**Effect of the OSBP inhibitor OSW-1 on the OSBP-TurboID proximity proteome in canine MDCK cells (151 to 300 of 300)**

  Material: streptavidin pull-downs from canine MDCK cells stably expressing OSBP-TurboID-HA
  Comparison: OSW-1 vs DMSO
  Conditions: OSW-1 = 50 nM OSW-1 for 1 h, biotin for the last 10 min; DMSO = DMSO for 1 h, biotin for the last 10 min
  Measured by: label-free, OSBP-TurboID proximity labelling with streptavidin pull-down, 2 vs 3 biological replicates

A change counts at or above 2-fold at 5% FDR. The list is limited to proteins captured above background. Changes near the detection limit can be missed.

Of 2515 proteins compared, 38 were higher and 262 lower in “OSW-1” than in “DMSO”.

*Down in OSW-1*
  A0A5F4CKZ5; 8.3×, 2/2 agree, q=0.002
  VCPIP1, Ubiquitinyl hydrolase 1; 8.2×, 2/2 agree, q=0.04
  A0A5F4BS37; 8.1×, 2/2 agree, q=0.001
  A0A5F4D8A5; 8×, 2/2 agree, q=0.007
  PKN2, Protein kinase C; 7.9×, 2/2 agree, q=0.04
  MISP, Mitotic spindle positioning; 7.8×, 2/2 agree, q=0.01
  YAP1, Yes associated protein 1; 7.8×, 2/2 agree, q=0.001
  A0A5F4BWM6; 7.6×, 2/2 agree, q=0.02
  JUNB, Transcription factor jun-B; 7.6×, 2/2 agree, q=0.005
  A0A5F4C2B0; 7.6×, 2/2 agree, q=0.04
  A0A5F4CGY9; 7.6×, 2/2 agree, q=0.03
  A0A5F4CII8; 7.5×, 2/2 agree, q=0.04
  A0A5F4BUM8; 7.4×, 2/2 agree, q=0.03
  BUB1, BUB1 mitotic checkpoint serine/threonine kinase; 7.3×, 2/2 agree, q=0.005
  F1PTG8; 7.1×, 2/2 agree, q=0.03
  A0A5F4CUY2; 7.1×, 2/2 agree, q=0.04
  A0A5F4C9Y5; 6.9×, 2/2 agree, q=0.0009
  A0A5F4CBQ1; 6.9×, 2/2 agree, q=0.003
  NUP214, Nucleoporin 214; 6.9×, 2/2 agree, q=0.0009
  A0A5F4BQ88; 6.8×, 2/2 agree, q=0.01
  SMG9, Protein SMG9; 6.7×, 2/2 agree, q=0.04
  A0A5F4CKD8; 6.7×, 2/2 agree, q=0.05
  Q5SBJ0, Meiotic recombination 11-like protein; 6.5×, 2/2 agree, q=0.009
  A0A5F4BS62; 6.4×, 2/2 agree, q=0.01
  MPP1, 55 kDa erythrocyte membrane protein; 6.3×, 2/2 agree, q=0.03
  A0A5F4CJ22; 6×, 2/2 agree, q=0.006
  A0A5F4C836; 5.9×, 2/2 agree, q=0.002
  A0A5F4DBQ8; 5.9×, 2/2 agree, q=0.01
  HDLBP, High density lipoprotein binding protein; 5.8×, 2/2 agree, q=0.05
  WIPI2, WD repeat domain, phosphoinositide interacting 2; 5.8×, 2/2 agree, q=0.008
  A0A5F4BR97; 5.8×, 2/2 agree, q=0.005
  IST1, IST1 homolog; 5.7×, 2/2 agree, q=0.04
  WASHC2C, CAP-ZIP_m domain-containing protein; 5.7×, 2/2 agree, q=0.0009
  UBAP2L, Ubiquitin associated protein 2 like; 5.6×, 2/2 agree, q=0.004
  A0A5F4CY34; 5.6×, 2/2 agree, q=0.0009
  A0A5F4BSR1; 5.6×, 2/2 agree, q=0.01
  PATL1, PAT1 homolog 1, processing body mRNA decay factor; 5.5×, 2/2 agree, q=0.01
  SRP54, Signal recognition particle subunit SRP54; 5.4×, 2/2 agree, q=0.02
  A0A5F4BRV1; 5.3×, 2/2 agree, q=0.003
  A0A5F4CFD9; 5.2×, 2/2 agree, q=0.02
  A0A5F4CJH5; 5.1×, 2/2 agree, q=0.008
  A0A5F4BQ29; 5.1×, 2/2 agree, q=0.003
  NFRKB, Nuclear factor related to kappaB binding protein; 5.1×, 2/2 agree, q=0.05
  A0A5F4DEZ3; 5×, 2/2 agree, q=0.02
  Q5JCF5, Utrophin; 5×, 2/2 agree, q=0.02
  A0A5F4CA24; 4.8×, 2/2 agree, q=0.004
  TJP2, Tight junction protein 2; 4.7×, 2/2 agree, q=0.0009
  A0A5F4BXB7; 4.7×, 2/2 agree, q=0.03
  A0A5F4CH02; 4.6×, 2/2 agree, q=0.003
  BCAS3, BCAS3 microtubule associated cell migration factor; 4.6×, 2/2 agree, q=0.01
  A0A5F4BWQ6; 4.5×, 2/2 agree, q=0.004
  A0A5F4BSG0; 4.4×, 2/2 agree, q=0.0009
  Q6V0G8, Alpha-spectrin; 4.4×, 2/2 agree, q=0.003
  A0A5F4CBL6; 4.4×, 2/2 agree, q=0.02
  A0A5F4C2J4; 4.3×, 2/2 agree, q=0.003
  A0A5F4CMN7; 4.2×, 2/2 agree, q=0.002
  SEC24B, SEC24 homolog B, COPII coat complex component; 4×, 2/2 agree, q=0.01
  A0A5F4C8N3; 4×, 2/2 agree, q=0.01
  ZNF281, Zinc finger protein 281; 4×, 2/2 agree, q=0.02
  A0A5F4BUC9; 4×, 2/2 agree, q=0.003
  MAGED2, MAGE family member D2; 3.9×, 2/2 agree, q=0.01
  A0A5F4BNU2; 3.8×, 2/2 agree, q=0.002
  A0A5F4C3W6; 3.7×, 2/2 agree, q=0.002
  A0A5F4BSP2; 3.7×, 2/2 agree, q=0.005
  C7H1orf116, Chromosome 7 C1orf116 homolog; 3.6×, 2/2 agree, q=0.02
  A0A5F4CA68; 3.6×, 2/2 agree, q=0.03
  A0A5F4C4T1; 3.6×, 2/2 agree, q=0.007
  A0A5F4C2G9; 3.6×, 2/2 agree, q=0.007
  A8VHU1, Cardiac inhibitor-2; 3.6×, 2/2 agree, q=0.03
  A0A5F4CHR2; 3.5×, 2/2 agree, q=0.04
  A0A5F4C6M9; 3.5×, 2/2 agree, q=0.003
  F1P6V8; 3.4×, 2/2 agree, q=0.04
  A0A5F4C9N4; 3.4×, 2/2 agree, q=0.002
  DBNL, Drebrin like; 3.3×, 2/2 agree, q=0.006
  A0A5F4BP80; 3.3×, 2/2 agree, q=0.002
  A0A5F4BP34; 3.3×, 2/2 agree, q=0.007
  A0A5F4CGT3; 3.3×, 2/2 agree, q=0.003
  UBAP2, Ubiquitin associated protein 2; 3.3×, 2/2 agree, q=0.01
  SYNRG, Synergin gamma; 3.3×, 2/2 agree, q=0.002
  C4H1orf198, Chromosome 4 C1orf198 homolog; 3.2×, 2/2 agree, q=0.005
  ARHGAP31, Rho GTPase activating protein 31; 3.2×, 2/2 agree, q=0.04
  FAM83H, FAM83H protein; 3.2×, 2/2 agree, q=0.02
  FYCO1, FYVE and coiled-coil domain containing 1; 3.1×, 2/2 agree, q=0.02
  DENND4C, DENN domain containing 4C; 3.1×, 2/2 agree, q=0.04
  CORO1C, Coronin; 3×, 2/2 agree, q=0.01
  IGBP1, Immunoglobulin binding protein 1; 3×, 2/2 agree, q=0.007
  Q8SPS5, Periplakin; 2.9×, 2/2 agree, q=0.04
  A0A5F4BNQ5; 2.9×, 2/2 agree, q=0.04
  A0A5F4DCU7; 2.9×, 2/2 agree, q=0.009
  ZFYVE1, Zinc finger FYVE-type containing 1; 2.8×, 2/2 agree, q=0.05
  A0A5F4C7Q2; 2.5×, 2/2 agree, q=0.005
  RRBP1, Ribosome-binding protein 1; 2.5×, 2/2 agree, q=0.01
  ZYX, Zyxin; 2.4×, 2/2 agree, q=0.03
  A0A5F4CJS5; 2.4×, 2/2 agree, q=0.005
  GSPT1, G1 to S phase transition 1; 2.4×, 2/2 agree, q=0.008
  A0A5F4BRV2; 2.4×, 2/2 agree, q=0.01
  A0A5F4DIU3; 2.3×, 2/2 agree, q=0.02
  A0A5F4C4J5; 2.3×, 2/2 agree, q=0.02
  A0A5F4CMR0; 2.3×, 2/2 agree, q=0.04
  DPYSL3, Dihydropyrimidinase like 3; 2.3×, 2/2 agree, q=0.01
  PLEC, Plectin; 2.3×, 2/2 agree, q=0.006
  A0A5F4C6V2; 2×, 2/2 agree, q=0.03
  A0A5F4CDA0; 2×, 2/2 agree, q=0.02
  A0A5F4BRG6; 2×, 2/2 agree, q=0.02
  A0A5F4BSY9; 2×, 2/2 agree, q=0.02

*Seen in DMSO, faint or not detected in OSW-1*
  A0A5F4D6P8; 3/3 replicates
  A0A5F4BPC3; 3/3 replicates
  A0A5F4CE57; 3/3 replicates
  SRP68, Signal recognition particle subunit SRP68; 3/3 replicates
  A0A5F4C277; 3/3 replicates
  A0A5F4C211; 3/3 replicates
  A0A5F4BQW1; 3/3 replicates
  HBS1L, HBS1 like translational GTPase; 3/3 replicates
  A0A5F4BNJ0; 3/3 replicates
  NUP107, Nuclear pore complex protein; 3/3 replicates
  FOXO3, Forkhead box O3; 3/3 replicates
  A0A5F4CML6; 3/3 replicates
  CEP152, Centrosomal protein 152; 3/3 replicates
  A0A5F4C917; 3/3 replicates
  A0A5F4BTV2; 3/3 replicates
  PPP1R18, Protein phosphatase 1 regulatory subunit 18; 3/3 replicates
  A0A5F4D394; 3/3 replicates
  A0A5F4BTS4; 3/3 replicates
  NHS, NHS actin remodeling regulator; 3/3 replicates
  A0A5F4CVJ1; 3/3 replicates
  A0A5F4CRT9; 3/3 replicates
  A0A5F4CI72; 3/3 replicates
  JCAD, Junctional cadherin 5 associated; 3/3 replicates
  SMN1, Survival motor neuron protein; 3/3 replicates
  A0A5F4BQD2; 3/3 replicates
  A0A5F4C7Q9; 3/3 replicates
  MAP2, Microtubule-associated protein; 3/3 replicates
  A0A5F4BSI9; 3/3 replicates
  PLEKHH2, Pleckstrin homology, MyTH4 and FERM domain containing H2; 3/3 replicates
  CDC37L1, Cell division cycle 37 like 1; 3/3 replicates
  A0A5F4DE12; 3/3 replicates
  MTMR3, Phosphatidylinositol-3-phosphate phosphatase; 3/3 replicates
  A0A5F4BRT7; 3/3 replicates
  BRIP1, BRCA1 interacting protein C-terminal helicase 1; 3/3 replicates
  LIMD1, LIM domain-containing protein 1; 3/3 replicates
  IPO7, Importin 7; 3/3 replicates
  E2QW40; 3/3 replicates
  A0A5F4BTF3; 3/3 replicates
  MID1IP1, MID1 interacting protein 1; 3/3 replicates
  GOLGA2, Uncharacterized protein; 3/3 replicates
  MAVS, Mitochondrial antiviral signaling protein; 3/3 replicates
  WWC2, WW and C2 domain containing 2; 3/3 replicates
  EEF2K, Eukaryotic elongation factor 2 kinase; 3/3 replicates
  A0A5F4C4U6; 3/3 replicates
  A0A5F4BZ06; 3/3 replicates